# Protein content of frontal cortex from 40-week-old Wistar Kyoto rats [1-185 of 4825]

Frontal cortex was taken from normotensive Wistar Kyoto rats at 40 weeks of age. This strain is the usual control for the spontaneously hypertensive rat. Tissue was homogenized in a mild NP-40 detergent buffer, and the cleared extract was analysed by label-free mass spectrometry.

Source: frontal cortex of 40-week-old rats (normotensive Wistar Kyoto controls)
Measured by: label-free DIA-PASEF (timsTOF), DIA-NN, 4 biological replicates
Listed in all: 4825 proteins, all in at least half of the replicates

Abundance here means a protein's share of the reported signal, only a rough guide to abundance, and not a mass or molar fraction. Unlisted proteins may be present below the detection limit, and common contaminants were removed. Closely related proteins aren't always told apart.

| Rank | Gene | Protein id | Name | Abundance (%) |
| --- | --- | --- | --- | --- |
| 1 | Tuba4a | Q5XIF6 | Tubulin alpha-4A chain | 1.7 |
| 2 | Tubb2a | P85108 | Tubulin beta-2A chain | 1.2 |
| 3 | Mbp | P02688 | Myelin basic protein | 1.1 |
| 4 | Atp1a3 | P06687 | Sodium/potassium-transporting ATPase subunit alpha-3 | 1.1 |
| 5 | Tpi1 | P48500 | Triosephosphate isomerase | 0.87 |
| 6 | Ckb | P07335 | Creatine kinase B-type | 0.85 |
| 7 | Mdh2 | P04636 | Malate dehydrogenase, mitochondrial | 0.73 |
| 8 | Ppia | P10111 | Peptidyl-prolyl cis-trans isomerase A | 0.71 |
| 9 | Hsp90aa1 | P82995 | Heat shock protein HSP 90-alpha | 0.7 |
| 10 | Atp5f1b | P10719 | ATP synthase F(1) complex catalytic subunit beta, mitochondrial | 0.7 |
| 11 | Dpysl2 | P47942 | Dihydropyrimidinase-related protein 2 | 0.66 |
| 12 | Pkm | P11980 | Pyruvate kinase PKM | 0.65 |
| 13 | Sod1 | P07632 | Superoxide dismutase [Cu-Zn] | 0.65 |
| 14 | Gapdh | P04797 | Glyceraldehyde-3-phosphate dehydrogenase | 0.62 |
| 15 | Syn1 | P09951 | Synapsin-1 | 0.61 |
| 16 | Atp5f1a | P15999 | ATP synthase F(1) complex subunit alpha, mitochondrial | 0.56 |
| 17 | Nsf | Q9QUL6 | Vesicle-fusing ATPase | 0.55 |
| 18 | Actb/Actg1 | P60711 | Actin, cytoplasmic 1 | 0.54 |
| 19 | Hspa2 | P14659 | Heat shock-related 70 kDa protein 2 | 0.47 |
| 20 | Cycs | P62898 | Cytochrome c, somatic | 0.47 |
| 21 | Atp1a1 | P06685 | Sodium/potassium-transporting ATPase subunit alpha-1 | 0.42 |
| 22 | Mdh1 | O88989 | Malate dehydrogenase, cytoplasmic | 0.42 |
| 23 | Syn2 | Q63537 | Synapsin-2 | 0.41 |
| 24 | Tuba1c | Q6AYZ1 | Tubulin alpha-1C chain | 0.4 |
| 25 | Pgk1 | P16617 | Phosphoglycerate kinase 1 | 0.4 |
| 26 | Calm1/Calm2/Calm3 | P0DP29 | Calmodulin-1 | 0.4 |
| 27 | Snap25 | P60881 | Synaptosomal-associated protein 25 | 0.38 |
| 28 | Ckmt1 | P25809 | Creatine kinase U-type, mitochondrial | 0.37 |
| 29 | Syp | P07825 | Synaptophysin | 0.37 |
| 30 | Tubb4a | A6KQR9 | Tubulin beta chain | 0.34 |
| 31 | Slc25a4 | Q05962 | ADP/ATP translocase 1 | 0.34 |
| 32 | Plp1 | P60203 | Myelin proteolipid protein | 0.34 |
| 33 | Pygb | P53534 | Glycogen phosphorylase, brain form | 0.32 |
| 34 | Aco2 | Q9ER34 | Aconitate hydratase, mitochondrial | 0.32 |
| 35 | Ywhae | P62260 | 14-3-3 protein epsilon | 0.32 |
| 36 | Glul | P09606 | Glutamine synthetase | 0.32 |
| 37 | Tubb4b | Q6P9T8 | Tubulin beta-4B chain | 0.31 |
| 38 | Aldoa | P05065 | Fructose-bisphosphate aldolase A | 0.31 |
| 39 | Eno1 | P04764 | Alpha-enolase | 0.3 |
| 40 | Eef1a2 | P62632 | Elongation factor 1-alpha 2 | 0.3 |
| 41 | Eno2 | P07323 | Gamma-enolase | 0.3 |
| 42 | Atp1b1 | P07340 | Sodium/potassium-transporting ATPase subunit beta-1 | 0.3 |
| 43 | Cnp | P13233 | 2',3'-cyclic-nucleotide 3'-phosphodiesterase | 0.3 |
| 44 | Got1 | P13221 | Aspartate aminotransferase, cytoplasmic | 0.3 |
| 45 | Ywhaz | P63102 | 14-3-3 protein zeta/delta | 0.29 |
| 46 | Kars1 | Q5XIM7 | Lysine--tRNA ligase | 0.27 |
| 47 | Tubb3 | Q4QRB4 | Tubulin beta-3 chain | 0.27 |
| 48 | Hspa8 | P63018 | Heat shock cognate 71 kDa protein | 0.27 |
| 49 | Sh3gl2 | O35179 | Endophilin-A1 | 0.26 |
| 50 | Got2 | P00507 | Aspartate aminotransferase, mitochondrial | 0.26 |
| 51 | Map6 | Q63560 | Microtubule-associated protein 6 | 0.26 |
| 52 | Stxbp1 | P61765 | Syntaxin-binding protein 1 | 0.25 |
| 53 | Nme2 | P19804 | Nucleoside diphosphate kinase B | 0.25 |
| 54 | Ywhag | P61983 | 14-3-3 protein gamma | 0.25 |
| 55 | Napg | A0A0G2K350 | NSF attachment protein gamma | 0.24 |
| 56 | Gnao1 | P59215 | Guanine nucleotide-binding protein G(o) subunit alpha | 0.24 |
| 57 | Tubb5 | P69897 | Tubulin beta-5 chain | 0.24 |
| 58 | Cox4i1 | P10888 | Cytochrome c oxidase subunit 4 isoform 1, mitochondrial | 0.23 |
| 59 | Dnm1 | P21575 | Dynamin-1 | 0.23 |
| 60 | Idh3a | Q99NA5 | Isocitrate dehydrogenase [NAD] subunit alpha, mitochondrial | 0.21 |
| 61 | Snca | P37377 | Alpha-synuclein | 0.21 |
| 62 | Rer1 | Q498C8 | Protein RER1 | 0.21 |
| 63 | Glud1 | P10860 | Glutamate dehydrogenase 1, mitochondrial | 0.2 |
| 64 | Vdac1 | Q9Z2L0 | Non-selective voltage-gated ion channel VDAC1 | 0.2 |
| 65 | S100b | P04631 | Protein S100-B | 0.19 |
| 66 | Prdx5 | Q9R063 | Peroxiredoxin-5, mitochondrial | 0.19 |
| 67 | Gdi1 | P50398 | Rab GDP dissociation inhibitor alpha | 0.19 |
| 68 | Slc1a2 | P31596 | Excitatory amino acid transporter 2 | 0.18 |
| 69 | Ldha | P04642 | L-lactate dehydrogenase A chain | 0.18 |
| 70 | Map1a | P34926 | Microtubule-associated protein 1A | 0.18 |
| 71 | Sod2 | P07895 | Superoxide dismutase [Mn], mitochondrial | 0.18 |
| 72 | Atp6v1a | A0A1W2Q641 | H(+)-transporting two-sector ATPase | 0.17 |
| 73 | Idh3g | P41565 | Isocitrate dehydrogenase [NAD] subunit gamma 1, mitochondrial | 0.17 |
| 74 | Ldhb | P42123 | L-lactate dehydrogenase B chain | 0.17 |
| 75 | Rps9 | P29314 | Small ribosomal subunit protein uS4 | 0.17 |
| 76 | Gpi | Q6P6V0 | Glucose-6-phosphate isomerase | 0.17 |
| 77 | Ppp2r1a | Q5XI34 | Protein phosphatase 2 scaffold subunit A alpha | 0.17 |
| 78 | Impdh2 | E9PU28 | Inosine-5'-monophosphate dehydrogenase 2 | 0.16 |
| 79 | Cfl1 | P45592 | Cofilin-1 | 0.16 |
| 80 | Uqcrc1 | Q68FY0 | Cytochrome b-c1 complex subunit 1, mitochondrial | 0.16 |
| 81 | Rtn3 | Q6RJR6 | Reticulon-3 | 0.16 |
| 82 | Cs | Q8VHF5 | Citrate synthase, mitochondrial | 0.16 |
| 83 | Atp6v1b2 | P62815 | V-type proton ATPase subunit B, brain isoform | 0.16 |
| 84 | Rab3a | P63012 | Ras-related protein Rab-3A | 0.16 |
| 85 | Crmp1 | Q62950 | Dihydropyrimidinase-related protein 1 | 0.15 |
| 86 | Hk1 | P05708 | Hexokinase-1 | 0.15 |
| 87 | Sptan1 | P16086 | Spectrin alpha chain, non-erythrocytic 1 | 0.15 |
| 88 | Purb | Q68A21 | Transcriptional regulator protein Pur-beta | 0.15 |
| 89 | Hsp90ab1 | P34058 | Heat shock protein HSP 90-beta | 0.15 |
| 90 | Ppp3ca | P63329 | Protein phosphatase 3 catalytic subunit alpha | 0.15 |
| 91 | Tcp1 | P28480 | T-complex protein 1 subunit alpha | 0.15 |
| 92 | Slc3a2 | Q794F9 | Amino acid transporter heavy chain SLC3A2 | 0.15 |
| 93 | Uqcrc2 | P32551 | Cytochrome b-c1 complex subunit 2, mitochondrial | 0.15 |
| 94 | Pgam1 | P25113 | Phosphoglycerate mutase 1 | 0.15 |
| 95 | Pebp1 | P31044 | Phosphatidylethanolamine-binding protein 1 | 0.14 |
| 96 | Glo1 | Q6P7Q4 | Lactoylglutathione lyase | 0.14 |
| 97 | Atp1a4 | Q64541 | Sodium/potassium-transporting ATPase subunit alpha-4 | 0.14 |
| 98 | Uchl1 | Q00981 | Ubiquitin carboxyl-terminal hydrolase isozyme L1 | 0.14 |
| 99 | Mapk1 | P63086 | Mitogen-activated protein kinase 1 | 0.14 |
| 100 | Prkcb | P68403 | Protein kinase C beta type | 0.14 |
| 101 | Cltc | P11442 | Clathrin heavy chain 1 | 0.14 |
| 102 | Uqcrq | Q7TQ16 | Cytochrome b-c1 complex subunit 8 | 0.14 |
| 103 | Mif | P30904 | Macrophage migration inhibitory factor | 0.14 |
| 104 | Camk2a | P11275 | Calcium/calmodulin-dependent protein kinase type II subunit alpha | 0.14 |
| 105 | Atp5f1c | P35435 | ATP synthase F(1) complex subunit gamma, mitochondrial | 0.14 |
| 106 | Ctsd | P24268 | Cathepsin D | 0.13 |
| 107 | Thy1 | P01830 | Thy-1 membrane glycoprotein | 0.13 |
| 108 | Ap2m1 | P84092 | AP-2 complex subunit mu | 0.13 |
| 109 | Ckm | P00564 | Creatine kinase M-type | 0.13 |
| 110 | Syt1 | P21707 | Synaptotagmin-1 | 0.13 |
| 111 | Slc25a5 | Q09073 | ADP/ATP translocase 2 | 0.13 |
| 112 | Abi2 | A0A8I5ZLD3 | Abl-interactor 2 | 0.13 |
| 113 | Pea15 | Q5U318 | Astrocytic phosphoprotein PEA-15 | 0.13 |
| 114 | Ncam1 | P13596 | Neural cell adhesion molecule 1 | 0.13 |
| 115 | Asrgl1 | Q8VI04 | Isoaspartyl peptidase/L-asparaginase | 0.13 |
| 116 | Dynll1 | P63170 | Dynein light chain 1, cytoplasmic | 0.13 |
| 117 | Fscn1 | P85845 | Fascin | 0.13 |
| 118 | Crym | Q9QYU4 | Ketimine reductase mu-crystallin | 0.13 |
| 119 | Atp6v0a1 | P25286 | V-type proton ATPase 116 kDa subunit a 1 | 0.12 |
| 120 | Bcan | P55068 | Brevican core protein | 0.12 |
| 121 | Snap91 | Q05140 | Clathrin coat assembly protein AP180 | 0.12 |
| 122 | Aldoc | P09117 | Fructose-bisphosphate aldolase C | 0.12 |
| 123 | Rac1 | Q6RUV5 | Ras-related C3 botulinum toxin substrate 1 | 0.12 |
| 124 | Dpysl4 | Q62951 | Dihydropyrimidinase-related protein 4 | 0.12 |
| 125 | Pdha1 | P26284 | Pyruvate dehydrogenase E1 component subunit alpha, somatic form, mitochondrial | 0.12 |
| 126 | Echs1 | P14604 | Enoyl-CoA hydratase, mitochondrial | 0.12 |
| 127 | Tkt | P50137 | Transketolase | 0.12 |
| 128 | Gnb1 | P54311 | Guanine nucleotide-binding protein G(I)/G(S)/G(T) subunit beta-1 | 0.12 |
| 129 | Tppp | D3ZQL7 | Tubulin polymerization-promoting protein | 0.12 |
| 130 | Phf24 | A0A8I6GMB9 | PHD finger protein 24 | 0.12 |
| 131 | Park7 | O88767 | Parkinson disease protein 7 homolog | 0.12 |
| 132 | Sptbn2 | Q9QWN8 | Spectrin beta chain, non-erythrocytic 2 | 0.11 |
| 133 | Sirpa | P97710 | Tyrosine-protein phosphatase non-receptor type substrate 1 | 0.11 |
| 134 | ENSRNOG00000062500 | A0A8I5Y2B8 | Peroxiredoxin C-terminal domain-containing protein | 0.11 |
| 135 | Ddt | P80254 | D-dopachrome decarboxylase | 0.11 |
| 136 | Hspe1 | P26772 | 10 kDa heat shock protein, mitochondrial | 0.11 |
| 137 | Phyhip | Q568Z9 | Phytanoyl-CoA hydroxylase-interacting protein | 0.11 |
| 138 | Sptbn1 | G3V6S0 | Spectrin beta chain | 0.11 |
| 139 | Map1lc3a | Q6XVN8 | Microtubule-associated protein 1 light chain 3 alpha | 0.11 |
| 140 | Ap2s1 | P62744 | AP-2 complex subunit sigma | 0.11 |
| 141 | Dync1h1 | P38650 | Cytoplasmic dynein 1 heavy chain 1 | 0.11 |
| 142 | Prdx6 | O35244 | Peroxiredoxin-6 | 0.11 |
| 143 | Abcd3 | P16970 | ATP-binding cassette sub-family D member 3 | 0.11 |
| 144 | Gstm7 | P08009 | Glutathione S-transferase Mu 7 | 0.11 |
| 145 | Tmpo | A0A8I6GF99 | Isoform of P16036, Solute carrier family 25 member 3 | 0.11 |
| 146 | Tnr | Q05546 | Tenascin-R | 0.11 |
| 147 | Opa1 | Q2TA68 | Dynamin-like GTPase OPA1, mitochondrial | 0.1 |
| 148 | Tceal5 | M0RDJ7 | Transcription elongation factor A like 5 | 0.1 |
| 149 | Alb | P02770 | Albumin | 0.1 |
| 150 | Septin5 | Q9JJM9 | Septin-5 | 0.1 |
| 151 | Rps27a | P62982 | Ubiquitin-ribosomal protein eS31 fusion protein | 0.1 |
| 152 | Synj1 | Q62910 | Synaptojanin-1 | 0.1 |
| 153 | Pcmt1 | P22062 | Protein-L-isoaspartate(D-aspartate) O-methyltransferase | 0.1 |
| 154 | Slc17a7 | Q62634 | Vesicular glutamate transporter 1 | 0.1 |
| 155 | Atp1a2 | P06686 | Sodium/potassium-transporting ATPase subunit alpha-2 | 0.1 |
| 156 | Ap2b1 | P62944 | AP-2 complex subunit beta | 0.1 |
| 157 | Pdia3 | P11598 | Protein disulfide-isomerase A3 | 0.1 |
| 158 | Eif5a | Q3T1J1 | Eukaryotic translation initiation factor 5A-1 | 0.099 |
| 159 | Trap1 | Q5XHZ0 | Heat shock protein 75 kDa, mitochondrial | 0.098 |
| 160 | Nherf1 | Q9JJ19 | Na(+)/H(+) exchange regulatory cofactor NHE-RF1 | 0.098 |
| 161 | Timm21 | Q5U2X7 | Mitochondrial import inner membrane translocase subunit Tim21 | 0.098 |
| 162 | Stmn1 | P13668 | Stathmin | 0.098 |
| 163 | Hspa5 | P06761 | Endoplasmic reticulum chaperone BiP | 0.097 |
| 164 | Prdx2 | P35704 | Peroxiredoxin-2 | 0.096 |
| 165 | Ca2 | P27139 | Carbonic anhydrase 2 | 0.095 |
| 166 | Taldo1 | Q9EQS0 | Transaldolase | 0.095 |
| 167 | Otub1 | B2RYG6 | Ubiquitin thioesterase OTUB1 | 0.095 |
| 168 | Rabif | Q08326 | Guanine nucleotide exchange factor MSS4 | 0.094 |
| 169 | Atp2b2 | P11506 | Plasma membrane calcium-transporting ATPase 2 | 0.094 |
| 170 | Eef1g | Q68FR6 | Elongation factor 1-gamma | 0.094 |
| 171 | Ak1 | P39069 | Adenylate kinase isoenzyme 1 | 0.094 |
| 172 | Add2 | Q05764 | Beta-adducin | 0.093 |
| 173 | Tpm3 | Q63610 | Tropomyosin alpha-3 chain | 0.093 |
| 174 | Bin1 | O08839 | Myc box-dependent-interacting protein 1 | 0.093 |
| 175 | Vsnl1 | P62762 | Visinin-like protein 1 | 0.092 |
| 176 | Atp5pd | P31399 | ATP synthase peripheral stalk subunit d, mitochondrial | 0.091 |
| 177 | Hspa12a | A0A8I6A691 | Heat shock protein family A (Hsp70) member 12A | 0.091 |
| 178 | Gnai2 | P04897 | Guanine nucleotide-binding protein G(i) subunit alpha-2 | 0.09 |
| 179 | Gsto1 | Q9Z339 | Glutathione S-transferase omega-1 | 0.09 |
| 180 | Psma1 | P18420 | Proteasome subunit alpha type-1 | 0.09 |
| 181 | Hsp90b1 | Q66HD0 | Endoplasmin | 0.09 |
| 182 | Actg2 | P63269 | Actin, gamma-enteric smooth muscle | 0.09 |
| 183 | Calr | P18418 | Calreticulin | 0.09 |
| 184 | Gda | Q9WTT6 | Guanine deaminase | 0.09 |
| 185 | Suclg1 | P13086 | Succinate--CoA ligase [ADP/GDP-forming] subunit alpha, mitochondrial | 0.089 |

Tubulins, myelin basic protein, the neuronal Na/K-ATPase, creatine kinase B, synaptic vesicle proteins and glycolytic enzymes dominate. Values are each protein's share of the total measured signal, not absolute amounts.